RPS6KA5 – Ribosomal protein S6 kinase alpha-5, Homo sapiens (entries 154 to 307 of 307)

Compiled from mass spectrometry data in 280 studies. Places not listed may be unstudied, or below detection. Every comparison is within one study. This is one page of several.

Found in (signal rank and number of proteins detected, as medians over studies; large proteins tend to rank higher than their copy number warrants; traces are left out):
- SW480 cells	#4900 of 8500 (3 studies, 2300 to 5400)
- pancreatic cancer cells	#4200 of 6300 (1 study)
- MCF7 and T47D cells	#4600 of 7400 (1 study)
- SH-SY5Y cells	#5000 of 8700 (7 studies, 850 to 6600)
- GSC456 glioblastoma stem cells	#4400 of 7000 (1 study)
- jejunal enterocytes	#4200 of 6200 (1 study)
- U2OS cells	#5000 of 8700 (1 study)
- MAST109 cells	#5000 of 8700 (1 study)
- KBM-7 cells	#4700 of 7500 (1 study)
- ovarian tumor	#4300 of 6400 (1 study)
- HUVEC	#5000 of 8500 (1 study)
- embryoid bodies	#5100 of 8900 (1 study)
- Calu-3 cells (Homo sapiens with Severe acute respiratory syndrome coronavirus 2)	#4700 of 7400 (1 study)
- SW620 cells	#4900 of 7900 (1 study)
- SEM cells	#4900 of 8100 (1 study)
- NCI-H2030 cells	#4900 of 7900 (1 study)
- K562 cells	#4900 of 7900 (2 studies, 4700 to 5100)
- BLM cells	#4800 of 7700 (1 study)
- iPSC-derived neuronal cells	#4800 of 7600 (1 study)
- mobilized peripheral blood CD34+ cells	#5100 of 8300 (1 study)
- kidney	#4400 of 6400 (1 study)
- pancreatic tumor	#5100 of 8200 (2 studies, 5000 to 5100)
- GAMG cells	#4600 of 6600 (1 study)
- EA.hy926 cells	#5000 of 7900 (2 studies, 3900 to 6100)
- MIA PaCa-2 cells	#5000 of 7800 (2 studies, 4100 to 5900)
- U937 cells	#4800 of 7300 (1 study)
- LP-1 cells	#5100 of 8100 (1 study)
- aortic endothelial cells	#5300 of 8600 (1 study)
- LPS141 cells	#5400 of 8200 (1 study)
- MDA-MB-231 cells	#5500 of 8500 (6 studies, 2600 to 6700)
- BT-20 cells	#5400 of 8100 (1 study)
- kidney tubular epithelial cells	#5800 of 9200 (1 study)
- PSN1 cells	#5700 of 8900 (1 study)
- HT-1080 cells	#6000 of 8900 (1 study)
- liver endothelial cells	#5800 of 8400 (1 study)
- brain endothelial cells	#6000 of 8500 (1 study)

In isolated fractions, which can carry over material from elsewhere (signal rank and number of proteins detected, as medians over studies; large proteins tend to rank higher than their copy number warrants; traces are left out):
- brain microvessels, microvessels	#490 of 1600 (1 study)
- angular gyrus, sarkosyl-insoluble fraction	#2100 of 7500 (1 study)

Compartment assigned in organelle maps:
- nucleus	NCI-H1975 cells, NCI-H2009 cells

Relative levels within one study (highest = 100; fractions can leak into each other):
- SK-BR-3 cells 100, LCC2 cells 53, HCC70 cells 36, MCF7 cells 33, down to HCC1937 cells 22
- HCC1419 cells 100, HCC1143 cells 72, HCC38 cells 50, MCF7 cells 40, down to CAL-51 cells 25
- SUM185PE cells 100, MDA-MB-453 cells 79, HCC2157 cells 64, MDA-MB-231 cells 47, down to HCC1937 cells 36
- SH-4 cells 100, SK-MEL-3 cells 35, G-361 cells 35, SK-MEL-1 cells 30, down to RPMI-7951 cells 14
- TALL-104 cells 100, KOPN-8 cells 48, COG-LL-394h cells 46, COG-LL-332h cells 34, down to CCRF-SB cells 10
- COR-L24 cells 100, SU.86.86 cells 19, KYSE-270 cells 13, TT cells 2
- HCT116 cells 100, HEK293T cells 63, U2OS cells 21, RPE1 cells 12
- PH5CH hepatocytes 100, Hep3B cells 76, HLF cells 63, HLE cells 57, down to HuH-1 cells 26
- SK-MEL-2 cells 100, MCF7 cells 23, Jurkat cells 17, A431 cells 17, down to NCI-H1975 cells 6
- LNCaP cells 100, HEK293 cells 59, Jurkat cells 56, MCF7 cells 31, down to HepG2 cells 3
- PH5CH-LTm cells 100, PH5CM-LTb1 cells 88, PH5CH cells 86, Hep3B cells 66, down to HuH-1 cells 22
- NOMO-1 cells 100, MOLM-16 cells 73, K562 cells 43
- fractions of HEK293T cells: whole 100, microsomes 72, REEP5-positive ER membrane vesicles 44

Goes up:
- ITM2B knockdown vs control, in migrasomes purified from human 786-O renal carcinoma cells: 1.9× (n=3)
- TGS1 knockdown vs control shRNA, in human acute myeloid leukaemia cells: 2.1× (n=3)
- doxycycline-induced EWSR1-FLI1 knockdown vs untreated, in human CHLA-10 Ewing sarcoma cells with doxycycline-inducible EWSR1-FLI1 shRNA: 1.7× (n=3)
- cortical organoids (IDMA medium) vs undifferentiated iPSCs, in 10-week cortical organoids differentiated from human induced pluripotent stem cells vs human induced pluripotent stem cells (UCLiOO017-A-1 line): quantified only in IDMA organoid (n=3)
- Torin vs DMSO, in cultured human cells (FamC set): 1.7× (n=4)
- Torin vs DMSO, in cultured human cells (FamB set): 1.4× (n=4)
- FBL knockdown vs scrambled control, 96 h, in cultured human cells: 1.3× (n=3)
- 120 days of differentiation vs undifferentiated stem cells, in human neocortex-derived neuroepithelial stem cell cultures: 5.7× (n=2)
- embryoid body differentiation vs undifferentiated stem cells, in embryoid bodies differentiated from human H9 embryonic stem cells vs human H9 embryonic stem cells: 1.7× (n=3)
- embryoid body differentiation vs undifferentiated stem cells, in embryoid bodies differentiated from human HS980 embryonic stem cells vs human HS980 embryonic stem cells: 2.2× (n=3)
- day 2 vs day 0 of neuronal differentiation, in H9 human embryonic stem cells differentiating into induced neurons by NGN2 induction: 1.4× (n=2)
- day 4 vs day 0 of neuronal differentiation, in H9 human embryonic stem cells differentiating into induced neurons by NGN2 induction: 2.1× (n=2)
- day 6 vs day 0 of neuronal differentiation, in H9 human embryonic stem cells differentiating into induced neurons by NGN2 induction: 2.3× (n=2)
- day 8 vs day 0 of neuronal differentiation, in H9 human embryonic stem cells differentiating into induced neurons by NGN2 induction: 2.2× (n=2); this study has 2 more such comparisons
- day 7 of neuronal induction vs undifferentiated iPSCs, in human iPSC-derived cells carrying doxycycline-inducible NGN2, cultured feeder-free: 3.6× (n=3)
- day 14 of neuronal induction vs undifferentiated iPSCs, in human iPSC-derived cells carrying doxycycline-inducible NGN2, cultured feeder-free: 3.2× (n=3)
- LNCaP prostate cancer cells vs benign RWPE-1 cells, both in MEM, in human LNCaP prostate cancer cells vs human RWPE-1 benign prostate epithelial cells: 2.2× (n=3)
- large cell neuroendocrine carcinoma vs adenocarcinoma, in early-stage non-small cell lung cancer tumours: 1.4× (n=10)
- doxycycline-induced expanded PABPN1 (Ala16) vs vehicle, in cytosolic fraction of human MB135 myoblasts with inducible PABPN1 Ala16: 1.9× (n=3)
- co-culture with neural progenitor cells vs spheroids alone, in human MCF-7 breast cancer cells FACS-sorted from 3D spheroids: 1.6× (n=4)
- STARD7 shRNA knockdown vs control shRNA, in human MCF7 breast cancer cells: 3.6× (n=3)
- long-term estrogen-deprived (LTED) vs parental, both serum-starved and unstimulated, in human MCF7 breast cancer cells: 2.7× (n=3)
- tamoxifen-resistant (TAMR) vs parental, both serum-starved and unstimulated, in human MCF7 breast cancer cells: 2× (n=3)
- long-term estrogen-deprived (LTED) cells in their own estrogen-free medium vs parental cells in normal medium, in human MCF7 breast cancer cells: 1.8× (n=3)
- tamoxifen-resistant (TAMR) cells with 4-hydroxytamoxifen vs parental cells in normal medium, in human MCF7 breast cancer cells: 1.6× (n=3)
- long-term estrogen deprivation vs parental regular medium, in human MCF7 breast cancer cells: 3.8× (n=3)
- IFN-γ (48 h) vs no IFN-γ, both with PTP4A1 siRNA, in human NCI-H1944 lung adenocarcinoma cells: 1.4× (n=3)
- 5 uM brequinar (7 days) vs DMSO, in human PaTu-8902 pancreatic cancer cells: 2.1× (n=3)
- PC3 prostate cancer cells vs benign RWPE-1 cells, both in MEM, in human PC3 prostate cancer cells vs human RWPE-1 benign prostate epithelial cells: 1.6× (n=3)
- early-onset Alzheimer's disease vs age-matched cognitively unimpaired younger controls, in post-mortem middle temporal lobe grey matter from human donors: 1.8× (n=11)
- 2% DMSO vs N2B27 medium without DMSO, in human naive pluripotent stem cells differentiated in 2D culture toward trophectoderm: 1.5×
- DON plus prostratin vs untreated, in human U1 promonocytic cells latently infected with HIV-1: 1.4× (n=3)
- DYRK1A knockdown (doxycycline 72 h) vs same cells without doxycycline, in human U251 glioblastoma cells carrying doxycycline-inducible shRNA: 1.5× (n=3)

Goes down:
- vemurafenib (24 h) vs untreated, in human A375 melanoma cells: quantified only in untreated (n=3)
- EBV infection (2 days) vs uninfected, in primary B cells isolated from human peripheral blood and cultured: 2.3× (n=3)
- EBV infection (4 days) vs uninfected, in primary B cells isolated from human peripheral blood and cultured: 4.9× (n=3)
- EBV infection (7 days) vs uninfected, in primary B cells isolated from human peripheral blood and cultured: 5.5× (n=3)
- EBV infection (14 days) vs uninfected, in primary B cells isolated from human peripheral blood and cultured: 6.4× (n=3)
- EBV infection (28 days) vs uninfected, in primary B cells isolated from human peripheral blood and cultured: 8.9× (n=3)
- leukocyte adhesion deficiency vs healthy, in purified blood neutrophil granulocytes from humans: 1.8× (n=3)
- CB039 (24 h) vs DMSO, in human HCT-116 colon cancer cells: 1.5× (n=4)
- indisulam (24 h) vs DMSO, in human HCT116 cells: 2.6× (n=6)
- MVA infection with cytosine arabinoside (18 h) vs mock-infected, in human HFFF-TERT telomerase-immortalised foreskin fibroblasts: 1.5× (n=2)
- narciclasine (24 h) vs DMSO, in human HMC3 microglial cells: 3× (n=3)
- Torin2 (24 h) vs DMSO, in human HMC3 microglial cells: 1.8× (n=3)
- 10 µM DUBTAC A1 (48 h) vs DMSO, in human Huh7 cells: 2.2× (n=3)
- ATG12 knockout vs wild type, in day-12 induced neurons derived from human H9 embryonic stem cells: 1.4× (n=3)
- chronic BRAF-inhibitor resistant vs parental, both DMSO-treated, in human K029A melanoma cells: 2.6× (n=3)
- palbociclib (7 days) vs DMSO, in serum-containing medium, in human MDA-MB-231 breast cancer cells: 1.8× (n=2)
- palbociclib (7 days) vs DMSO, serum-free medium for the last 24 h, in human MDA-MB-231 breast cancer cells: 2× (n=3)
- radioresistant vs parental (radiosensitive), in human MDA-MB-231 triple-negative breast cancer cells: 1.7× (n=3)
- SARS-CoV-2 infection (72 h) vs mock infection, in primary human nasal epithelial cells differentiated at air-liquid interface: 1.3× (n=6)
- signet ring carcinoma cells vs non-cancerous epithelial cells, in laser-microdissected cells from formalin-fixed prostate tissue of a patient with signet ring cell carcinoma: 2× (n=3)
- 48 h after enzymatic dissociation vs undissociated monolayer, in human induced pluripotent stem cell-derived retinal pigment epithelium monolayers: 1.4× (n=3)
- heterozygous USP7 knockout vs wild type, differentiated, in human SH-SY5Y neuroblastoma cells: 1.6× (n=3)
- FT671 vs DMSO, undifferentiated, in human SH-SY5Y neuroblastoma cells: 2.6× (n=3)
- differentiation for 10 days vs undifferentiated, wild type, in human SH-SY5Y neuroblastoma cells: 2.4× (n=3)
- temozolomide for 3 days vs untreated, in human U251 glioblastoma cells under continuous temozolomide treatment: 1.6× (n=5)
- temozolomide for 6 days vs untreated, in human U251 glioblastoma cells under continuous temozolomide treatment: 2.2× (n=5)
- temozolomide for 10 days vs untreated, in human U251 glioblastoma cells under continuous temozolomide treatment: 2.3× (n=5)

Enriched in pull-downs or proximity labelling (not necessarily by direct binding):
- FLAG-SPSB1 pull-down vs empty vector pull-down, in anti-FLAG pull-downs from human 293FT cells: quantified only in SPSB1 bait (n=4)
- FLAG-MAPK1 pull-down vs empty vector pull-down, in anti-FLAG pull-downs from human HCT116 colon cancer cells: 3× (n=6)
- TwinStrep-AMPK alpha1 pull-down vs vector control pull-down, in Strep affinity pull-downs from human HEK293T cells: 6.4× (n=3)
- ERα-Flag BAR without doxycycline vs with doxycycline (ERα-Flag silenced), in anti-Flag BAR pull-downs from human MCF7-Tet-Off cells with inducible ERα-Flag: 3.4× (n=3)
- XO44 probe vs DMSO without probe, in streptavidin pull-downs from human MV4-11 cells: 150× (n=2)
- XO44 probe vs no-probe vehicle, in XO44 probe pull-downs from human MV4-11 cells: 5.3× (n=2)

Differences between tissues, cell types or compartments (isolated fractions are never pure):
- nucleus vs cytosol, resting cells, in Homo sapiens CD4+ T cells: 3× lower (n=3)
- membrane/organelle fraction vs cytosol, resting cells, in Homo sapiens CD4+ T cells: 2.3× lower (n=3)
- FOXJ1-positive vs FOXJ1-negative epithelium, in laser-microdissected epithelial cells from human fallopian tube lesions and high-grade serous carcinoma: 3× higher (n=25)
- microsomes vs cell lysate, in human HEK293T cells expressing cleavable epitope-tagged REEP5: 1.4× lower (n=3)
- HepG2 cells vs PH5CH hepatocytes, in Homo sapiens: 3.4× lower (n=3)
- hSYN1::dTomato+ neurons vs SOX2::EGFP+ progenitors at day 40, in Homo sapiens: 1.4× higher (n=3)
- hSYN1::dTomato+ neurons vs SOX2::EGFP+ progenitors at day 60, in Homo sapiens: 1.3× higher (n=3)
- hSYN1::dTomato+ neurons vs SOX2::EGFP+ progenitors at day 120, in Homo sapiens: 1.4× higher (n=3)
- type II vs type I fibers, before training, in Homo sapiens skeletal muscle: 1.7× higher (n=12)
- type II vs type I fibers, before training, in Homo sapiens skeletal muscle: 2× higher (n=12)

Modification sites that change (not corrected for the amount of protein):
- S212 phosphorylation (O75582): 10% serum (10 min) vs untreated, in human BT-474 cells: 8.4× higher (n=4)
- S212 phosphorylation (O75582): 10% serum (10 min) vs untreated, in human cardiac myocytes (HCM) in culture: 29× higher (n=4)
- S212 phosphorylation (O75582): 10% serum (10 min) vs untreated, in human DLD-1 cells: 79× higher (n=4)
- S212 phosphorylation (O75582): 10% serum (10 min) vs untreated, in human HaCaT cells: 120× higher (n=4)
- S376 phosphorylation (O75582): 10% serum (10 min) vs untreated, in human BT-474 cells: 8.4× higher (n=4)
- S376 phosphorylation (O75582): 10% serum (10 min) vs untreated, in human DLD-1 cells: 15× higher (n=4)
- S376 phosphorylation (O75582): 10% serum (10 min) vs untreated, in human HaCaT cells: 24× higher (n=4)
- S376 phosphorylation (O75582): SCF (8 min) vs untreated, in human skin-derived mast cells cultured from skin: quantified only in SCF 8 min (n=3)
- S376 phosphorylation (O75582): SCF (30 min) vs untreated, in human skin-derived mast cells cultured from skin: quantified only in SCF 30 min (n=3)
- S376 phosphorylation (O75582): SCF (8 min) vs untreated, in human skin-derived mast cells cultured from foreskin tissue: quantified only in SCF 8 min (n=3)
- S376 phosphorylation (O75582): SCF (30 min) vs untreated, in human skin-derived mast cells cultured from foreskin tissue: quantified only in SCF 30 min (n=3)
- S376 phosphorylation (O75582): trametinib (1 µM, 2 h) vs DMSO, in human WM239a melanoma cells stably expressing BRAF V600E: 7.8× lower (n=4)
- S376 and/or S381 phosphorylation (O75582): Humanin (200 nM, 12 h) vs untreated, in patient-derived glioblastoma stem-like cells grown in culture: 2× lower (n=3)
- S381 phosphorylation (O75582): 10% serum (10 min) vs untreated, in human BT-474 cells: 18× higher (n=4)
- S381 phosphorylation (O75582): 10% serum (10 min) vs untreated, in human DLD-1 cells: 16× higher (n=4)
- S381 phosphorylation (O75582): 10% serum (10 min) vs untreated, in human HaCaT cells: 9.4× higher (n=4)
- S381 phosphorylation (O75582): 10% serum (10 min) vs untreated, in human HepG2 cells: 6.4× lower (n=4)
- S381 phosphorylation (O75582): SCF (8 min) vs untreated, in human skin-derived mast cells cultured from skin: quantified only in SCF 8 min (n=3)
- S381 phosphorylation (O75582): SCF (8 min) vs untreated, in human skin-derived mast cells cultured from foreskin tissue: quantified only in SCF 8 min (n=3)
- S381 phosphorylation (O75582): trametinib (1 µM, 2 h) vs DMSO, in human WM239a melanoma cells stably expressing BRAF V600E: 14× lower (n=4)
- S628 phosphorylation (O75582): SCF (8 min) vs untreated, in human skin-derived mast cells cultured from skin: 1.7× higher (n=3)
- S628 phosphorylation (O75582): SCF (30 min) vs untreated, in human skin-derived mast cells cultured from skin: 1.9× higher (n=3)
- S628 phosphorylation (O75582): SCF (8 min) vs untreated, in human skin-derived mast cells cultured from foreskin tissue: 1.7× higher (n=3)
- S628 phosphorylation (O75582): SCF (30 min) vs untreated, in human skin-derived mast cells cultured from foreskin tissue: 1.9× higher (n=3)
- S750 phosphorylation (O75582): 30 min anti-IgM stimulation vs unstimulated, both with DMSO solvent, in human BL-2 Burkitt lymphoma cells: 1.5× higher (n=2)
- Y211 phosphorylation (O75582): 10% serum (10 min) vs untreated, in human DLD-1 cells: 23× lower (n=4)